Title: lin-52(n771) DREAM mutant versus wild-type Caenorhabditis elegans L1 larvae after UV-B

The DREAM complex, of which LIN-52 is a core subunit, represses germline and DNA-repair genes in somatic cells. lin-52(n771) mutant and wild-type L1 larvae were both irradiated with 60 mJ/cm2 UV-B and collected 6 hours later. Mutations in this complex make worms more resistant to UV-induced DNA damage.

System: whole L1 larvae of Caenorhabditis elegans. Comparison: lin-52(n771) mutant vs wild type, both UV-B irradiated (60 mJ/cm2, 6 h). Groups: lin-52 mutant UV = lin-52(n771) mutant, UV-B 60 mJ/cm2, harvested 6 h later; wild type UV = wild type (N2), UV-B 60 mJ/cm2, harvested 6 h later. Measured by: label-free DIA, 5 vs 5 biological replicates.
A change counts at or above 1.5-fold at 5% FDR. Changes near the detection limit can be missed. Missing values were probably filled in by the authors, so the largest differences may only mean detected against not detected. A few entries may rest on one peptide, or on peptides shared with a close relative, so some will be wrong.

Of 5031 proteins compared, 17 were higher and 6 lower in “lin-52 mutant UV” than in “wild type UV”.

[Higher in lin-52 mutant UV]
- Synaptonemal complex protein SYP-1 (syp-1)	29-fold, 5/5 agree
- SPK domain-containing protein (CD4.8)	19-fold, 5/5 agree
- Remorin_C domain-containing protein (hpo-32)	5.5-fold, 5/5 agree
- Poly [ADP-ribose] polymerase 1 (parp-1)	3.7-fold, 5/5 agree
- Retrotransposon gag protein (CELE_Y37E11AL.3)	2.4-fold, 5/5 agree
- Skp1-related protein (skr-2)	2.2-fold, 5/5 agree
- Protein containing ALS2cr12 (ALS2CR12) signature (B0507.8)	2.1-fold, 5/5 agree
- Protein containing ALS2cr12 (ALS2CR12) signature (B0507.10)	2.1-fold, 5/5 agree
- Invertebrate LYSozyme (ilys-5)	1.9-fold, 5/5 agree
- Glutathione S-Transferase (gst-29)	1.9-fold, 5/5 agree
- NADH:flavin oxidoreductase/NADH oxidase N-terminal domain-containing protein (CELE_W06H8.2)	1.8-fold, 5/5 agree
- RNA interference promoting factor (rde-4)	1.6-fold, 5/5 agree
- CystaTHionine gamma lyase (cth-1)	1.6-fold, 5/5 agree
- ARGinine Kinase (argk-1)	1.6-fold, 5/5 agree
- Glutathione S-Transferase (gst-31)	1.6-fold, 5/5 agree
- Septin (unc-59)	1.5-fold, 5/5 agree
- InCenP homolog (icp-1)	1.5-fold, 5/5 agree

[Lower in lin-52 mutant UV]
- Neuropeptide-Like Protein (CELE_K07C5.9)	8.5-fold, 5/5 agree
- Infection Response protein (irg-5)	2.6-fold, 5/5 agree
- Cub (CUB) Like Domain containing protein (cld-9)	2.1-fold, 5/5 agree
- C-type LECtin (clec-67)	1.9-fold, 5/5 agree
- Infection Response protein (irg-4)	1.9-fold, 5/5 agree
- Uncharacterized protein (lin-37)	1.6-fold, 5/5 agree

The synaptonemal complex protein SYP-1 and PARP-1 are higher in the mutant, consistent with derepression of germline and repair genes. LIN-37, another core subunit of the same complex, is lower. The mutant is a separate strain from N2, so background differences cannot be excluded.